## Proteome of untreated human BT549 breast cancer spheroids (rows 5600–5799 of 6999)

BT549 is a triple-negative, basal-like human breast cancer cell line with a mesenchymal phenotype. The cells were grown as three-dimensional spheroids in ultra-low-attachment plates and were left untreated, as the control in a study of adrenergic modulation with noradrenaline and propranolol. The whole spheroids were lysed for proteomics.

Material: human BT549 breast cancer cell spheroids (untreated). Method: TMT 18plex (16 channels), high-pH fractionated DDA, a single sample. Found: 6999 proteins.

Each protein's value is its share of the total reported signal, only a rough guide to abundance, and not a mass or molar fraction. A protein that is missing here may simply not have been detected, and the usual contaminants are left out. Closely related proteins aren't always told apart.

| gene | name | abundance (ppm) |
| --- | --- | --- |
| CBLB | E3 ubiquitin-protein ligase CBL-B | 7.6 |
| MEAK7 | MTOR-associated protein MEAK7 | 7.6 |
| ATP5ME | ATP synthase F(0) complex subunit e, mitochondrial | 7.6 |
| EIPR1 | EARP and GARP complex-interacting protein 1 | 7.6 |
| ZMYM1 | Zinc finger MYM-type protein 1 | 7.6 |
| HIF1AN | Hypoxia-inducible factor 1-alpha inhibitor | 7.6 |
| SH3D19 | SH3 domain-containing protein 19 | 7.6 |
| PTRHD1 | Putative peptidyl-tRNA hydrolase PTRHD1 | 7.6 |
| TADA3 | Transcriptional adapter 3 | 7.6 |
| GSTCD | Glutathione S-transferase C-terminal domain-containing protein | 7.6 |
| MRM2 | rRNA methyltransferase 2, mitochondrial | 7.6 |
| LZTS2 | Leucine zipper putative tumor suppressor 2 | 7.6 |
| DNAAF10 | Dynein axonemal assembly factor 10 | 7.6 |
| TSEN2 | tRNA-splicing endonuclease subunit Sen2 | 7.6 |
| MAP3K2 | Mitogen-activated protein kinase kinase kinase 2 | 7.6 |
| GMEB2 | Glucocorticoid modulatory element-binding protein 2 | 7.5 |
| COX16 | Cytochrome c oxidase assembly protein COX16 homolog, mitochondrial | 7.5 |
| MTRR | Methionine synthase reductase | 7.5 |
| SH3BP5 | SH3 domain-binding protein 5 | 7.5 |
| USP54 | Ubiquitin carboxyl-terminal hydrolase 54 | 7.5 |
| RPL36AL | Ribosomal protein eL42-like | 7.5 |
| MCAT | Malonyl-CoA-acyl carrier protein transacylase, mitochondrial | 7.5 |
| ZBTB42 | Zinc finger and BTB domain-containing protein 42 | 7.5 |
| OSCP1 | Protein OSCP1 | 7.5 |
| EXT1 | Exostosin-1 | 7.5 |
| MPHOSPH8 | M-phase phosphoprotein 8 | 7.4 |
| CDAN1 | Codanin-1 | 7.4 |
| COMMD6 | COMM domain-containing protein 6 | 7.4 |
| FTSJ1 | tRNA (cytidine(32)/guanosine(34)-2'-O)-methyltransferase | 7.4 |
| ZMIZ1 | Zinc finger MIZ domain-containing protein 1 | 7.4 |
| NOL8 | Nucleolar protein 8 | 7.4 |
| MID1IP1 | Mid1-interacting protein 1 | 7.4 |
| DDB2 | DNA damage-binding protein 2 | 7.4 |
| UBL7 | Ubiquitin-like protein 7 | 7.4 |
| CCN1 | CCN family member 1 | 7.4 |
| ZFTRAF1 | Zinc finger TRAF-type-containing protein 1 | 7.4 |
| CIZ1 | Cip1-interacting zinc finger protein | 7.4 |
| PJA2 | E3 ubiquitin-protein ligase Praja-2 | 7.4 |
| CYB5R2 | NADH-cytochrome b5 reductase 2 | 7.4 |
| TM7SF3 | Transmembrane 7 superfamily member 3 | 7.4 |
| GSTM4 | Glutathione S-transferase Mu 4 | 7.3 |
| ESRP1 | Epithelial splicing regulatory protein 1 | 7.3 |
| ULK3 | Serine/threonine-protein kinase ULK3 | 7.3 |
| SLC25A25 | Mitochondrial adenyl nucleotide antiporter SLC25A25 | 7.3 |
| PHKA2 | Phosphorylase b kinase regulatory subunit alpha, liver isoform | 7.3 |
| CELSR1 | Cadherin EGF LAG seven-pass G-type receptor 1 | 7.3 |
| RBP7 | Retinoid-binding protein 7 | 7.3 |
| KCTD5 | BTB/POZ domain-containing protein KCTD5 | 7.3 |
| CCNYL1 | Cyclin-Y-like protein 1 | 7.3 |
| CCNY | Cyclin-Y | 7.3 |
| CRBN | Protein cereblon | 7.3 |
| POLR3F | DNA-directed RNA polymerase III subunit RPC6 | 7.3 |
| ANKRD27 | Ankyrin repeat domain-containing protein 27 | 7.3 |
| PHC2 | Polyhomeotic-like protein 2 | 7.2 |
| CGREF1 | Cell growth regulator with EF hand domain protein 1 | 7.2 |
| SLC50A1 | Sugar transporter SWEET1 | 7.2 |
| RBM7 | RNA-binding protein 7 | 7.2 |
| SCYL3 | Protein-associating with the carboxyl-terminal domain of ezrin | 7.2 |
| AMBRA1 | Activating molecule in BECN1-regulated autophagy protein 1 | 7.2 |
| MYO5B | Unconventional myosin-Vb | 7.2 |
| TARBP1 | tRNA (guanosine(18)-2'-O)-methyltransferase TARBP1 | 7.2 |
| FRK | Tyrosine-protein kinase FRK | 7.2 |
| CMC2 | COX assembly mitochondrial protein 2 homolog | 7.2 |
| PNMA1 | Paraneoplastic antigen Ma1 | 7.2 |
| RHPN2 | Rhophilin-2 | 7.2 |
| CLSPN | Claspin | 7.2 |
| RNF2 | E3 ubiquitin-protein ligase RING2 | 7.2 |
| GGA3 | ADP-ribosylation factor-binding protein GGA3 | 7.2 |
| GGNBP2 | Gametogenetin-binding protein 2 | 7.2 |
| ZGPAT | Zinc finger CCCH-type with G patch domain-containing protein | 7.2 |
| CHKA | Choline kinase alpha | 7.2 |
| RDH13 | Retinol dehydrogenase 13 | 7.1 |
| VSIR | V-type immunoglobulin domain-containing suppressor of T-cell activation | 7.1 |
| TXNDC15 | Thioredoxin domain-containing protein 15 | 7.1 |
| ZER1 | Protein zer-1 homolog | 7.1 |
| NBEAL1 | Neurobeachin-like protein 1 | 7.1 |
| CHKB | Choline/ethanolamine kinase | 7.1 |
| VPS37C | Vacuolar protein sorting-associated protein 37C | 7.1 |
| SCAPER | S phase cyclin A-associated protein in the endoplasmic reticulum | 7.1 |
| AFTPH | Aftiphilin | 7.1 |
| COMMD8 | COMM domain-containing protein 8 | 7.1 |
| TMBIM6 | Bax inhibitor 1 | 7.1 |
| CGAS | Cyclic GMP-AMP synthase | 7.1 |
| PEX10 | Peroxisome biogenesis factor 10 | 7.1 |
| PCTP | Phosphatidylcholine transfer protein | 7 |
| WDR35 | WD repeat-containing protein 35 | 7 |
| PHF10 | PHD finger protein 10 | 7 |
| PHKA1 | Phosphorylase b kinase regulatory subunit alpha, skeletal muscle isoform | 7 |
| PRKAR2B | cAMP-dependent protein kinase type II-beta regulatory subunit | 7 |
| NSMCE4A | Non-structural maintenance of chromosomes element 4 homolog A | 7 |
| CEP192 | Centrosomal protein of 192 kDa | 7 |
| FOXK2 | Forkhead box protein K2 | 7 |
| SLC19A1 | Reduced folate transporter | 7 |
| ZFP36L2 | mRNA decay activator protein ZFP36L2 | 7 |
| NT5C3B | 7-methylguanosine phosphate-specific 5'-nucleotidase | 7 |
| KIAA0930 | Uncharacterized protein KIAA0930 | 7 |
| SLC25A44 | Solute carrier family 25 member 44 | 7 |
| RP9 | Retinitis pigmentosa 9 protein | 7 |
| E2F4 | Transcription factor E2F4 | 7 |
| VAMP4 | Vesicle-associated membrane protein 4 | 7 |
| DPY19L1 | Protein C-mannosyl-transferase DPY19L1 | 7 |
| UVRAG | UV radiation resistance-associated gene protein | 6.9 |
| PAG1 | Phosphoprotein associated with glycosphingolipid-enriched microdomains 1 | 6.9 |
| GNA12 | Guanine nucleotide-binding protein subunit alpha-12 | 6.9 |
| GPS2 | G protein pathway suppressor 2 | 6.9 |
| YEATS2 | YEATS domain-containing protein 2 | 6.9 |
| ROR1 | Inactive tyrosine-protein kinase transmembrane receptor ROR1 | 6.9 |
| RIC8B | Chaperone Ric-8B | 6.9 |
| CASP4 | Caspase-4 | 6.9 |
| TRAF7 | E3 ubiquitin-protein ligase TRAF7 | 6.9 |
| TGFB2 | Transforming growth factor beta-2 proprotein | 6.9 |
| PCDH1 | Protocadherin-1 | 6.9 |
| RC3H2 | Roquin-2 | 6.9 |
| SH3BP5L | SH3 domain-binding protein 5-like | 6.9 |
| CCHCR1 | Coiled-coil alpha-helical rod protein 1 | 6.8 |
| NPAT | Protein NPAT | 6.8 |
| IKBKE | Inhibitor of nuclear factor kappa-B kinase subunit epsilon | 6.8 |
| SMIM7 | Small integral membrane protein 7 | 6.8 |
| GAS2L1 | GAS2-like protein 1 | 6.8 |
| KAT14 | Cysteine-rich protein 2-binding protein | 6.8 |
| S100A16 | Protein S100-A16 | 6.8 |
| WBP4 | WW domain-binding protein 4 | 6.8 |
| UBA7 | Ubiquitin-like modifier-activating enzyme 7 | 6.8 |
| BCAS1 | Breast carcinoma-amplified sequence 1 | 6.7 |
| RPIA | Ribose-5-phosphate isomerase | 6.7 |
| CEP43 | Centrosomal protein 43 | 6.7 |
| CEP170B | Centrosomal protein of 170 kDa protein B | 6.7 |
| IFT52 | Intraflagellar transport protein 52 homolog | 6.7 |
| PPP3CB | Serine/threonine-protein phosphatase 2B catalytic subunit beta isoform | 6.7 |
| TOR3A | Torsin-3A | 6.7 |
| SNX33 | Sorting nexin-33 | 6.7 |
| KDM4B | Lysine-specific demethylase 4B | 6.7 |
| L3MBTL2 | Lethal(3)malignant brain tumor-like protein 2 | 6.7 |
| TBC1D30 | TBC1 domain family member 30 | 6.7 |
| GATC | Glutamyl-tRNA(Gln) amidotransferase subunit C, mitochondrial | 6.7 |
| MFSD14A | Hippocampus abundant transcript 1 protein | 6.7 |
| IGFBP5 | Insulin-like growth factor-binding protein 5 | 6.7 |
| PIMREG | Protein PIMREG | 6.7 |
| CAPN5 | Calpain-5 | 6.7 |
| PTP4A1 | Protein tyrosine phosphatase type IVA 1 | 6.7 |
| CD320 | CD320 antigen | 6.6 |
| RXRB | Retinoic acid receptor RXR-beta | 6.6 |
| FIG4 | Polyphosphoinositide phosphatase | 6.6 |
| DHX34 | Probable ATP-dependent RNA helicase DHX34 | 6.6 |
| TADA1 | Transcriptional adapter 1 | 6.6 |
| TUFT1 | Tuftelin | 6.6 |
| APPBP2 | Amyloid protein-binding protein 2 | 6.6 |
| KCTD15 | BTB/POZ domain-containing protein KCTD15 | 6.6 |
| MLLT10 | Protein AF-10 | 6.6 |
| KAT5 | Histone acetyltransferase KAT5 | 6.6 |
| METTL5 | rRNA N(6)-adenosine-methyltransferase METTL5 | 6.6 |
| NEPRO | Nucleolus and neural progenitor protein | 6.6 |
| SNX13 | Sorting nexin-13 | 6.6 |
| MAN2B2 | Epididymis-specific alpha-mannosidase | 6.6 |
| DGCR8 | Microprocessor complex subunit DGCR8 | 6.6 |
| HCFC2 | Host cell factor 2 | 6.6 |
| DONSON | Protein downstream neighbor of Son | 6.5 |
| PTAR1 | Protein prenyltransferase alpha subunit repeat-containing protein 1 | 6.5 |
| RLF | Zinc finger protein Rlf | 6.5 |
| BOD1 | Biorientation of chromosomes in cell division protein 1 | 6.5 |
| DHX32 | Putative pre-mRNA-splicing factor ATP-dependent RNA helicase DHX32 | 6.5 |
| KIF21A | Kinesin-like protein KIF21A | 6.5 |
| CHDH | Choline dehydrogenase, mitochondrial | 6.5 |
| ODF2 | Outer dense fiber protein 2 | 6.5 |
| ABCC5 | ATP-binding cassette sub-family C member 5 | 6.5 |
| E4F1 | Transcription factor E4F1 | 6.5 |
| RUNDC1 | RUN domain-containing protein 1 | 6.5 |
| ALDH3A1 | Aldehyde dehydrogenase, dimeric NADP-preferring | 6.5 |
| WDR19 | WD repeat-containing protein 19 | 6.5 |
| MKLN1 | Muskelin | 6.5 |
| PAM | Peptidyl-glycine alpha-amidating monooxygenase | 6.4 |
| MEX3D | RNA-binding protein MEX3D | 6.4 |
| PCDHAC2 | Protocadherin alpha-C2 | 6.4 |
| HFE | Hereditary hemochromatosis protein | 6.4 |
| SESN2 | Sestrin-2 | 6.4 |
| C1orf198 | Uncharacterized protein C1orf198 | 6.4 |
| TMEM131 | Transmembrane protein 131 | 6.4 |
| ARHGAP32 | Rho GTPase-activating protein 32 | 6.4 |
| KLHL11 | Kelch-like protein 11 | 6.4 |
| PNPLA2 | Patatin-like phospholipase domain-containing protein 2 | 6.4 |
| ARHGAP23 | Rho GTPase-activating protein 23 | 6.4 |
| RPS6KC1 | Ribosomal protein S6 kinase delta-1 | 6.4 |
| MYO19 | Unconventional myosin-XIX | 6.4 |
| MGA | MAX gene-associated protein | 6.4 |
| WDSUB1 | WD repeat, SAM and U-box domain-containing protein 1 | 6.4 |
| OXNAD1 | Oxidoreductase NAD-binding domain-containing protein 1 | 6.4 |
| FAT4 | Protocadherin Fat 4 | 6.4 |
| IFT172 | Intraflagellar transport protein 172 homolog | 6.4 |
| HLA-H | Putative HLA class I histocompatibility antigen, alpha chain H | 6.4 |
| OSBPL5 | Oxysterol-binding protein-related protein 5 | 6.4 |
| FLCN | Folliculin | 6.4 |
| NPDC1 | Neural proliferation differentiation and control protein 1 | 6.4 |
| DHX35 | Probable ATP-dependent RNA helicase DHX35 | 6.4 |
| ZNF768 | Zinc finger protein 768 | 6.4 |
| AIF1L | Allograft inflammatory factor 1-like | 6.3 |
| DYNC2I2 | Cytoplasmic dynein 2 intermediate chain 2 | 6.3 |
| SIX5 | Homeobox protein SIX5 | 6.3 |
| NFIA | Nuclear factor 1 A-type | 6.3 |
| CPSF4 | Cleavage and polyadenylation specificity factor subunit 4 | 6.3 |
| PIGQ | Phosphatidylinositol N-acetylglucosaminyltransferase subunit Q | 6.3 |